## Chlorocebus sabaeus Integrin subunit alpha 5 (ITGA5)

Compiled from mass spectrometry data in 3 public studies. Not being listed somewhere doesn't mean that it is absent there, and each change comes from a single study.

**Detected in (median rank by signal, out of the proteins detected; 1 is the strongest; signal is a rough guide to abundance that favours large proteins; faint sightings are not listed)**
  COS-7 cells	rank 890 of 7900 (1 study)
  Vero E6 cells	rank 1600 of 5100 (2 studies, 1400 to 1900)
  Vero E6 cells (Chlorocebus sabaeus with Severe acute respiratory syndrome coronavirus 2)	rank 1800 of 5200 (2 studies, 1500 to 2100)